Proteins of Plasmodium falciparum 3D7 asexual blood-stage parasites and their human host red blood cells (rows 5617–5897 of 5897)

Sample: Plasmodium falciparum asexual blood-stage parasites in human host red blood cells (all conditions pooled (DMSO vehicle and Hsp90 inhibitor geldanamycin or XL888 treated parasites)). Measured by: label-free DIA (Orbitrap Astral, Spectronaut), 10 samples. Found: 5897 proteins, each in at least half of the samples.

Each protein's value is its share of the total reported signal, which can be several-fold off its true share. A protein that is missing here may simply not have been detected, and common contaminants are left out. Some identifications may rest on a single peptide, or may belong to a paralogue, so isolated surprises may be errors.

rank	gene	protein name	organism	share (ppm)
5617	SUCLG2	Succinate--CoA ligase [GDP-forming] subunit beta, mitochondrial	Homo sapiens	7.2
5618	CDC42BPG	Serine/threonine-protein kinase MRCK gamma	Homo sapiens	7.2
5619	PF3D7_1341600	Mannosyltransferase	Plasmodium falciparum	7.2
5620	PF3D7_1435800	GTPase Era, putative	Plasmodium falciparum	7.2
5621	RAB33B	Ras-related protein Rab-33B	Homo sapiens	7.1
5622	BCL2L13	Bcl-2-like protein 13	Homo sapiens	7.1
5623	AASDHPPT	L-aminoadipate-semialdehyde dehydrogenase-phosphopantetheinyl transferase	Homo sapiens	7.1
5624	SNX1	Sorting nexin-1	Homo sapiens	7.1
5625	HINT3	Adenosine 5'-monophosphoramidase HINT3	Homo sapiens	7.1
5626	PF3D7_1226100	Haloacid dehalogenase-like hydrolase, putative	Plasmodium falciparum	7.1
5627	PF3D7_1355200	RAP protein, putative	Plasmodium falciparum	7.1
5628	SERINC1	Serine incorporator 1	Homo sapiens	7.1
5629	PF3D7_0424000	Plasmodium RESA N-terminal domain-containing protein	Plasmodium falciparum	7.1
5630	PF3D7_1013000	RING-type E3 ubiquitin transferase	Plasmodium falciparum	7
5631	PF3D7_0719500	LEM3/CDC50 family protein, putative	Plasmodium falciparum	7
5632	PF3D7_0722300	Ubiquitin carboxyl-terminal hydrolase, putative	Plasmodium falciparum	7
5633	AVEN	Cell death regulator Aven	Homo sapiens	7
5634	STOML2	Stomatin-like protein 2, mitochondrial	Homo sapiens	7
5635	RETREG2	Reticulophagy regulator 2	Homo sapiens	7
5636	ARIH1	E3 ubiquitin-protein ligase ARIH1	Homo sapiens	6.9
5637	PF3D7_0921300	RAP domain-containing protein	Plasmodium falciparum	6.9
5638	PF3D7_1442200	GTP-binding protein, putative	Plasmodium falciparum	6.9
5639	SLC20A2	Sodium-dependent phosphate transporter 2	Homo sapiens	6.9
5640	PF3D7_0312100	E3 ubiquitin-protein ligase	Plasmodium falciparum	6.9
5641	PTMA	Prothymosin alpha	Homo sapiens	6.9
5642	PF3D7_1325500	RlmI-like PUA domain-containing protein	Plasmodium falciparum	6.9
5643	ITSN1	Intersectin-1	Homo sapiens	6.9
5644	ACIN1	Apoptotic chromatin condensation inducer in the nucleus	Homo sapiens	6.8
5645	FIG4	Polyphosphoinositide phosphatase	Homo sapiens	6.8
5646	PF3D7_0813100	Uncharacterized protein	Plasmodium falciparum	6.8
5647	MATR3	Matrin-3	Homo sapiens	6.8
5648	PRKCB	Protein kinase C beta type	Homo sapiens	6.8
5649	PF3D7_0403900	SET domain protein, putative	Plasmodium falciparum	6.8
5650	THOC2	THO complex subunit 2	Homo sapiens	6.8
5651	UQCRC2	Cytochrome b-c1 complex subunit 2, mitochondrial	Homo sapiens	6.8
5652	PF3D7_1134300	Uncharacterized protein	Plasmodium falciparum	6.8
5653	PF3D7_1456100	glycine hydroxymethyltransferase	Plasmodium falciparum	6.8
5654	PF3D7_0936400	Ring-exported protein 4	Plasmodium falciparum	6.8
5655	PF3D7_1246500	tRNA(Phe) (4-demethylwyosine(37)-C(7)) aminocarboxypropyltransferase	Plasmodium falciparum	6.8
5656	ANXA4	Annexin A4	Homo sapiens	6.7
5657	EIF3F	Eukaryotic translation initiation factor 3 subunit F	Homo sapiens	6.7
5658	ZDHHC5	Palmitoyltransferase ZDHHC5	Homo sapiens	6.7
5659	PHGDH	D-3-phosphoglycerate dehydrogenase	Homo sapiens	6.7
5660	PF3D7_1417300	Cysteine protease ATG4, putative	Plasmodium falciparum	6.7
5661	PF3D7_1365000	Nuclear speckle splicing regulatory protein 1 N-terminal domain-containing protein	Plasmodium falciparum	6.7
5662	TFAM	Transcription factor A, mitochondrial	Homo sapiens	6.7
5663	FUBP3	Far upstream element-binding protein 3	Homo sapiens	6.7
5664	PF3D7_0926800	Coiled-coil domain-containing protein 52	Plasmodium falciparum	6.7
5665	RPL12	Large ribosomal subunit protein uL11	Homo sapiens	6.6
5666	PF3D7_0416100	Glutamyl-tRNA(Gln) amidotransferase subunit A	Plasmodium falciparum	6.6
5667	PDCD5	Programmed cell death protein 5	Homo sapiens	6.6
5668	PLXNC1	Plexin-C1	Homo sapiens	6.6
5669	PSMG4	Proteasome assembly chaperone 4	Homo sapiens	6.6
5670	VBP1	Prefoldin subunit 3	Homo sapiens	6.5
5671	LRRC75A	Leucine-rich repeat-containing protein 75A	Homo sapiens	6.5
5672	PF3D7_0111000	Kinesin-8, putative	Plasmodium falciparum	6.5
5673	COPG1	Coatomer subunit gamma-1	Homo sapiens	6.5
5674	JUP	Junction plakoglobin	Homo sapiens	6.5
5675	AMMECR1	Nuclear protein AMMECR1	Homo sapiens	6.5
5676	MAPDA	N6-Methyl-AMP deaminase	Homo sapiens	6.5
5677	SSBP1	Single-stranded DNA-binding protein, mitochondrial	Homo sapiens	6.4
5678	SNAP29	Synaptosomal-associated protein 29	Homo sapiens	6.4
5679	PFDN2	Prefoldin subunit 2	Homo sapiens	6.4
5680	COX6B1	Cytochrome c oxidase subunit 6B1	Homo sapiens	6.4
5681	SMS	Spermine synthase	Homo sapiens	6.4
5682	CAPN2	Calpain-2 catalytic subunit	Homo sapiens	6.4
5683	PF3D7_0201700	DnaJ protein, putative	Plasmodium falciparum	6.4
5684	SORBS1	Sorbin and SH3 domain-containing protein 1	Homo sapiens	6.3
5685	PF3D7_0523700	RAP domain-containing protein	Plasmodium falciparum	6.3
5686	ANP32E	Acidic leucine-rich nuclear phosphoprotein 32 family member E	Homo sapiens	6.3
5687	CPN1	Carboxypeptidase N catalytic chain	Homo sapiens	6.3
5688	RECQL	ATP-dependent DNA helicase Q1	Homo sapiens	6.3
5689	PF3D7_0408400	Plasmodium RESA N-terminal domain-containing protein	Plasmodium falciparum	6.3
5690	PF3D7_1308700	Uncharacterized protein	Plasmodium falciparum	6.3
5691	LONP1	Lon protease homolog, mitochondrial	Homo sapiens	6.2
5692	PF3D7_0608100	Uncharacterized protein	Plasmodium falciparum	6.2
5693	PF3D7_1310900	Mitochondrial ribosomal protein S15, putative	Plasmodium falciparum	6.2
5694	PECAM1	Platelet endothelial cell adhesion molecule	Homo sapiens	6.2
5695	PF3D7_1116900	Uncharacterized protein	Plasmodium falciparum	6.1
5696	PF3D7_1345600	Inner membrane complex protein	Plasmodium falciparum	6.1
5697	PF3D7_0307600	Uncharacterized protein	Plasmodium falciparum	6.1
5698	LSM8	U6 snRNA-associated Sm-like protein LSm8	Homo sapiens	6.1
5699	S100A10	Protein S100-A10	Homo sapiens	6.1
5700	PF3D7_0303900	Phosphatidylethanolamine-binding protein, putative	Plasmodium falciparum	6.1
5701	MOSPD2	Motile sperm domain-containing protein 2	Homo sapiens	6.1
5702	PF3D7_1209800	ATP synthase mitochondrial F1 complex assembly factor 1, putative	Plasmodium falciparum	6
5703	NUP153	Nuclear pore complex protein Nup153	Homo sapiens	6
5704	PF3D7_1431500	Mitogen-activated protein kinase	Plasmodium falciparum	6
5705	PF3D7_0206900.2	Merozoite surface protein 5	Plasmodium falciparum	6
5706	EIF3B	Eukaryotic translation initiation factor 3 subunit B	Homo sapiens	6
5707	JAML	Junctional adhesion molecule-like	Homo sapiens	6
5708	PF3D7_0312000	HTH cro/C1-type domain-containing protein	Plasmodium falciparum	6
5709	TTC1	Tetratricopeptide repeat protein 1	Homo sapiens	6
5710	PF3D7_1014900	Uncharacterized protein	Plasmodium falciparum	5.9
5711	PF3D7_1236900	Uncharacterized protein	Plasmodium falciparum	5.9
5712	CPSF3	Cleavage and polyadenylation specificity factor subunit 3	Homo sapiens	5.9
5713	G3BP2	Ras GTPase-activating protein-binding protein 2	Homo sapiens	5.9
5714	PF3D7_1441300	non-specific serine/threonine protein kinase	Plasmodium falciparum	5.9
5715	PF3D7_0522500	50S ribosomal protein L17, apicoplast, putative	Plasmodium falciparum	5.8
5716	PF3D7_1205000	Uncharacterized protein PF3D7_1205000	Plasmodium falciparum	5.8
5717	CCNB1	G2/mitotic-specific cyclin-B1	Homo sapiens	5.8
5718	PDS5A	Sister chromatid cohesion protein PDS5 homolog A	Homo sapiens	5.8
5719	CTNNBL1	Beta-catenin-like protein 1	Homo sapiens	5.8
5720	AAMDC	Mth938 domain-containing protein	Homo sapiens	5.8
5721	PF3D7_1459100	GTP-binding protein, putative	Plasmodium falciparum	5.8
5722	LSM5	U6 snRNA-associated Sm-like protein LSm5	Homo sapiens	5.8
5723	UBE4B	Ubiquitin conjugation factor E4 B	Homo sapiens	5.8
5724	ATP5PB	ATP synthase peripheral stalk subunit b, mitochondrial	Homo sapiens	5.7
5725	PF3D7_0105100	CHCH domain-containing protein	Plasmodium falciparum	5.7
5726	FKBP1A	Peptidyl-prolyl cis-trans isomerase FKBP1A	Homo sapiens	5.7
5727	HACE1	E3 ubiquitin-protein ligase HACE1	Homo sapiens	5.7
5728	PF3D7_1365300	Uncharacterized protein	Plasmodium falciparum	5.7
5729	SNU13	NHP2-like protein 1	Homo sapiens	5.7
5730	PF3D7_1207900	RAP domain-containing protein	Plasmodium falciparum	5.7
5731	CES1P1	Putative inactive carboxylesterase 4	Homo sapiens	5.7
5732	PF3D7_1030300	Transcription factor with AP2 domain(S)	Plasmodium falciparum	5.6
5733	FAAH	Fatty-acid amide hydrolase 1	Homo sapiens	5.6
5734	PF3D7_1308000	Abscisic acid G-protein coupled receptor-like domain-containing protein	Plasmodium falciparum	5.6
5735	PF3D7_0620400	Merozoite surface protein 10	Plasmodium falciparum	5.6
5736	PF3D7_1128900	Uncharacterized protein	Plasmodium falciparum	5.6
5737	PF13_0326	Cofilin/actin-depolymerizing factor homolog 2	Plasmodium falciparum	5.6
5738	PF3D7_1440400	Zinc finger protein, putative	Plasmodium falciparum	5.6
5739	TBC1D5	TBC1 domain family member 5	Homo sapiens	5.6
5740	PF3D7_0411300	Uncharacterized protein	Plasmodium falciparum	5.6
5741	GAS2L1	GAS2-like protein 1	Homo sapiens	5.5
5742	PF3D7_1253200	Uncharacterized protein	Plasmodium falciparum	5.5
5743	NDUFAB1	Acyl carrier protein, mitochondrial	Homo sapiens	5.5
5744	PF3D7_0623800	Tyrosine kinase-like protein, putative	Plasmodium falciparum	5.4
5745	SLC36A1	Proton-coupled amino acid transporter 1	Homo sapiens	5.4
5746	FAM50A	Protein FAM50A	Homo sapiens	5.4
5747	HEXB	Beta-hexosaminidase subunit beta	Homo sapiens	5.3
5748	PF3D7_1406900	Radical SAM protein, putative	Plasmodium falciparum	5.3
5749	MCEMP1	Mast cell-expressed membrane protein 1	Homo sapiens	5.3
5750	PF3D7_1354100	Uncharacterized protein	Plasmodium falciparum	5.3
5751	SIGLEC9	Sialic acid-binding Ig-like lectin 9	Homo sapiens	5.3
5752	PF3D7_0907100	Telomere length regulation protein conserved domain-containing protein	Plasmodium falciparum	5.3
5753	APEX1	DNA repair nuclease/redox regulator APEX1	Homo sapiens	5.3
5754	PF3D7_0817600	Uncharacterized protein	Plasmodium falciparum	5.2
5755	UBR1	E3 ubiquitin-protein ligase UBR1	Homo sapiens	5.2
5756	ENSA	Alpha-endosulfine	Homo sapiens	5.2
5757	PF3D7_1449900	Uncharacterized protein	Plasmodium falciparum	5.2
5758	PF3D7_0908100	Apicoplast integral membrane protein, putative	Plasmodium falciparum	5.2
5759	PF3D7_1410800	Ankyrin-repeat protein, putative	Plasmodium falciparum	5.2
5760	AOC3	Amine oxidase [copper-containing] 3	Homo sapiens	5.2
5761	PF3D7_0920600	Heptatricopeptide repeat-containing protein	Plasmodium falciparum	5.2
5762	SMIM24	Small integral membrane protein 24	Homo sapiens	5.1
5763	PF3D7_0103800	Actin-related protein	Plasmodium falciparum	5.1
5764	ARHGAP9	Rho GTPase-activating protein 9	Homo sapiens	5.1
5765	DBR1	Lariat debranching enzyme	Homo sapiens	5.1
5766	LRRC14	Leucine-rich repeat-containing protein 14	Homo sapiens	5
5767	RTRAF	RNA transcription, translation and transport factor protein	Homo sapiens	5
5768	CSRP1	Cysteine and glycine-rich protein 1	Homo sapiens	5
5769	BID	BH3-interacting domain death agonist	Homo sapiens	4.9
5770	TRIP12	E3 ubiquitin-protein ligase TRIP12	Homo sapiens	4.9
5771	PF3D7_1106600	RNA helicase	Plasmodium falciparum	4.9
5772	SNX4	Sorting nexin-4	Homo sapiens	4.9
5773	PF3D7_1233100	Protein FAM32A	Plasmodium falciparum	4.9
5774	ATG4B	Cysteine protease ATG4B	Homo sapiens	4.8
5775	PF3D7_1140900	FPL domain-containing protein	Plasmodium falciparum	4.8
5776	EEA1	Early endosome antigen 1	Homo sapiens	4.8
5777	PF3D7_0605300	Aurora kinase	Plasmodium falciparum	4.8
5778	UBE4A	Ubiquitin conjugation factor E4 A	Homo sapiens	4.7
5779	PF3D7_1479900	Stevor	Plasmodium falciparum	4.7
5780	RINT1	RAD50-interacting protein 1	Homo sapiens	4.7
5781	PURB	Transcriptional regulator protein Pur-beta	Homo sapiens	4.7
5782	UBA7	Ubiquitin-like modifier-activating enzyme 7	Homo sapiens	4.7
5783	SMC3	Structural maintenance of chromosomes protein 3	Homo sapiens	4.6
5784	GOLT1B	Vesicle transport protein GOT1B	Homo sapiens	4.6
5785	ALPL	Alkaline phosphatase, tissue-nonspecific isozyme	Homo sapiens	4.6
5786	PF3D7_0114500	Uncharacterized protein	Plasmodium falciparum	4.6
5787	GABARAP	Gamma-aminobutyric acid receptor-associated protein	Homo sapiens	4.6
5788	PF3D7_0602300	Liver merozoite formation protein, putative	Plasmodium falciparum	4.5
5789	HMOX2	Heme oxygenase 2	Homo sapiens	4.5
5790	PPP2R5E	Serine/threonine-protein phosphatase 2A 56 kDa regulatory subunit epsilon isoform	Homo sapiens	4.5
5791	IL1RAP	Interleukin-1 receptor accessory protein	Homo sapiens	4.5
5792	DRG1	Developmentally-regulated GTP-binding protein 1	Homo sapiens	4.5
5793	DDX6	Probable ATP-dependent RNA helicase DDX6	Homo sapiens	4.5
5794	NADSYN1	Glutamine-dependent NAD(+) synthetase	Homo sapiens	4.5
5795	PF3D7_1123700	Large ribosomal subunit protein mL54	Plasmodium falciparum	4.5
5796	PF3D7_1232900	Nucleotidyltransferase, putative	Plasmodium falciparum	4.5
5797	PDIA5	Protein disulfide-isomerase A5	Homo sapiens	4.5
5798	PF3D7_1337500	Uncharacterized protein	Plasmodium falciparum	4.5
5799	PF3D7_1208700	DUF4460 domain-containing protein	Plasmodium falciparum	4.4
5800	SLC25A12	Electrogenic aspartate/glutamate antiporter SLC25A12, mitochondrial	Homo sapiens	4.4
5801	DNAJA1	DnaJ homolog subfamily A member 1	Homo sapiens	4.4
5802	FAM234B	Protein FAM234B	Homo sapiens	4.4
5803	PF3D7_0317900	BIR protein	Plasmodium falciparum	4.3
5804	EIF3M	Eukaryotic translation initiation factor 3 subunit M	Homo sapiens	4.3
5805	GPHN	Gephyrin	Homo sapiens	4.2
5806	PF3D7_0832900	Stevor	Plasmodium falciparum	4.2
5807	PF3D7_1335000	MSP7-like protein	Plasmodium falciparum	4.2
5808	PF3D7_0625200	Uncharacterized protein	Plasmodium falciparum	4.1
5809	INPPL1	Phosphatidylinositol 3,4,5-trisphosphate 5-phosphatase 2	Homo sapiens	4.1
5810	PF3D7_0623700	ATP-dependent RNA helicase SUV3, putative	Plasmodium falciparum	4.1
5811	PF3D7_0933700	Uncharacterized protein	Plasmodium falciparum	4
5812	PF3D7_1445800	SSD domain-containing protein	Plasmodium falciparum	4
5813	HMGN4	High mobility group nucleosome-binding domain-containing protein 4	Homo sapiens	3.9
5814	PF3D7_1240400	Erythrocyte membrane protein 1, PfEMP1	Plasmodium falciparum	3.9
5815	PF3D7_1348900	Uncharacterized protein	Plasmodium falciparum	3.9
5816	PF3D7_1440000	Uncharacterized protein	Plasmodium falciparum	3.8
5817	BLTP3A	Bridge-like lipid transfer protein family member 3A	Homo sapiens	3.8
5818	PF3D7_1359700	Uncharacterized protein	Plasmodium falciparum	3.8
5819	SNRPF	Small nuclear ribonucleoprotein F	Homo sapiens	3.8
5820	UQCRC1	Cytochrome b-c1 complex subunit 1, mitochondrial	Homo sapiens	3.8
5821	PF3D7_1145200	Serine/threonine protein kinase, putative	Plasmodium falciparum	3.8
5822	HMGN2	Non-histone chromosomal protein HMG-17	Homo sapiens	3.8
5823	ECI1	Enoyl-CoA delta isomerase 1, mitochondrial	Homo sapiens	3.7
5824	RH2a	Reticulocyte-binding protein homolog 2a	Plasmodium falciparum	3.7
5825	PKP1	Plakophilin-1	Homo sapiens	3.7
5826	PF3D7_1201800	Cytochrome c oxidase assembly protein COX19, putative	Plasmodium falciparum	3.7
5827	TAP2	Antigen peptide transporter 2	Homo sapiens	3.6
5828	PF3D7_0628900	RAP protein, putative	Plasmodium falciparum	3.6
5829	ARHGAP23	Rho GTPase-activating protein 23	Homo sapiens	3.6
5830	ANKS1A	Ankyrin repeat and SAM domain-containing protein 1A	Homo sapiens	3.6
5831	PF3D7_0205300	Uncharacterized protein	Plasmodium falciparum	3.6
5832	SF3A1	Splicing factor 3A subunit 1	Homo sapiens	3.5
5833	VPS37B	Vacuolar protein sorting-associated protein 37B	Homo sapiens	3.5
5834	EXOC7	Exocyst complex component 7	Homo sapiens	3.5
5835	SAFB2	Scaffold attachment factor B2	Homo sapiens	3.5
5836	PF3D7_1319600	ACDC domain-containing protein, putative	Plasmodium falciparum	3.5
5837	FADD	FAS-associated death domain protein	Homo sapiens	3.4
5838	MAPRE2	Microtubule-associated protein RP/EB family member 2	Homo sapiens	3.4
5839	B3GAT3	Galactosylgalactosylxylosylprotein 3-beta-glucuronosyltransferase 3	Homo sapiens	3.4
5840	FN1	Fibronectin	Homo sapiens	3.3
5841	PLCG2	1-phosphatidylinositol 4,5-bisphosphate phosphodiesterase gamma-2	Homo sapiens	3.2
5842	DNM1L	Dynamin-1-like protein	Homo sapiens	3.2
5843	FKBP2	Peptidyl-prolyl cis-trans isomerase FKBP2	Homo sapiens	3.2
5844	PCDH1	Protocadherin-1	Homo sapiens	3.1
5845	PF3D7_1319700	Protein phosphatase PP2A regulatory subunit A, putative	Plasmodium falciparum	3.1
5846	PF3D7_1330500	CTLH domain-containing protein, putative	Plasmodium falciparum	3.1
5847	PF3D7_1252300	Uncharacterized protein	Plasmodium falciparum	3.1
5848	PF3D7_0423300	Uncharacterized protein	Plasmodium falciparum	3
5849	PF3D7_0210300	Monocarboxylate transporter, putative	Plasmodium falciparum	3
5850	OSBPL11/OSBPL10	Oxysterol-binding protein-related protein 11	Homo sapiens	3
5851	PF3D7_0423000	AP2/ERF domain-containing protein	Plasmodium falciparum	3
5852	TCP11L1	T-complex protein 11-like protein 1	Homo sapiens	3
5853	PF3D7_0313200	Uncharacterized protein	Plasmodium falciparum	3
5854	SufS	Cysteine desulfurase SufS	Plasmodium falciparum	2.9
5855	DDHD2	Triacylglycerol hydrolase DDHD2	Homo sapiens	2.9
5856	PF3D7_0812220	GTPase, putative	Plasmodium falciparum	2.9
5857	LSP1	Lymphocyte-specific protein 1	Homo sapiens	2.9
5858	SRP72	Signal recognition particle subunit SRP72	Homo sapiens	2.9
5859	PF3D7_0924500	Phosphatase	Plasmodium falciparum	2.9
5860	NCLN	BOS complex subunit NCLN	Homo sapiens	2.9
5861	GBE1	1,4-alpha-glucan-branching enzyme	Homo sapiens	2.8
5862	HMGB2	High mobility group protein B2	Homo sapiens	2.8
5863	ASMTL	Probable bifunctional dTTP/UTP pyrophosphatase/methyltransferase protein	Homo sapiens	2.7
5864	STK4	Serine/threonine-protein kinase 4	Homo sapiens	2.7
5865	DHX38	Pre-mRNA-splicing factor ATP-dependent RNA helicase PRP16	Homo sapiens	2.6
5866	OSBPL9	Oxysterol-binding protein-related protein 9	Homo sapiens	2.4
5867	MARS1	Methionine--tRNA ligase, cytoplasmic	Homo sapiens	2.4
5868	PF3D7_1038600	Uncharacterized protein	Plasmodium falciparum	2.4
5869	CLC	Galectin-10	Homo sapiens	2.3
5870	RCN1	Reticulocalbin-1	Homo sapiens	2.3
5871	M6PR	Cation-dependent mannose-6-phosphate receptor	Homo sapiens	2.2
5872	CSP	Circumsporozoite protein	Plasmodium falciparum	2.2
5873	LHPP	Phospholysine phosphohistidine inorganic pyrophosphate phosphatase	Homo sapiens	2.2
5874	MINK1	Misshapen-like kinase 1	Homo sapiens	2.2
5875	PF3D7_1326900	KIF-binding protein	Plasmodium falciparum	2.2
5876	FRYL	Protein furry homolog-like	Homo sapiens	2.1
5877	PSH2	ATP-dependent RNA helicase	Plasmodium falciparum	2.1
5878	TFR2	Transferrin receptor protein 2	Homo sapiens	2.1
5879	HINT2	Adenosine 5'-monophosphoramidase HINT2	Homo sapiens	2
5880	PF3D7_1246100	5-aminolevulinate synthase	Plasmodium falciparum	1.8
5881	PF3D7_1471300	RAP protein, putative	Plasmodium falciparum	1.8
5882	INF2	Inverted formin-2	Homo sapiens	1.8
5883	PF3D7_1100100	Erythrocyte membrane protein 1, PfEMP1	Plasmodium falciparum	1.8
5884	BLTP2	Bridge-like lipid transfer protein family member 2	Homo sapiens	1.8
5885	SLC66A2	Solute carrier family 66 member 2	Homo sapiens	1.7
5886	SRRM1	Serine/arginine repetitive matrix protein 1	Homo sapiens	1.7
5887	CAVIN2	Caveolae-associated protein 2	Homo sapiens	1.7
5888	SIDT2	SID1 transmembrane family member 2	Homo sapiens	1.7
5889	CRPPA	D-ribitol-5-phosphate cytidylyltransferase	Homo sapiens	1.7
5890	PPM1B	Protein phosphatase 1B	Homo sapiens	1.6
5891	TESC	Calcineurin B homologous protein 3	Homo sapiens	1.6
5892	PF3D7_1016900	Early transcribed membrane protein 10.3	Plasmodium falciparum	1.6
5893	VPS26C	Vacuolar protein sorting-associated protein 26C	Homo sapiens	1.5
5894	PF3D7_1249000	Uncharacterized protein	Plasmodium falciparum	1.5
5895	PF3D7_0832000	Stevor	Plasmodium falciparum	1.4
5896	PF3D7_0924600	Uncharacterized protein	Plasmodium falciparum	1.3
5897	CHTOP	Chromatin target of PRMT1 protein	Homo sapiens	1.3